Title: Spam1 – Hyaluronidase PH-20, Mus musculus

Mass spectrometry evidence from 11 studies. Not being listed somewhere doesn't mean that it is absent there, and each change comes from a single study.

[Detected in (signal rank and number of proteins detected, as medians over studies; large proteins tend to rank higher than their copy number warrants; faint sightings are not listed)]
* sperm — rank 380 of 4200 (3 studies, 310 to 550)
* testis — rank 2000 of 5500 (4 studies, 860 to 2400)
* round spermatids — rank 3400 of 6100 (2 studies, 2200 to 4600)

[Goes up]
* round spermatids vs late diplotene spermatocytes — sorted male germ cells from mouse testis — quantified only in Round spermatids (n=3)

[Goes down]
* Tmem232 knockout vs wild type — sperm from the cauda epididymis of 8-week-old male mice — 2.2× (n=3)
* human aromatase overexpression (AROM+) vs wild type — testis of 11-month-old male mice — 2× (n=3)
* Mov10l1 conditional knockout vs littermate control — testes of adult mice — 6.1× (n=5)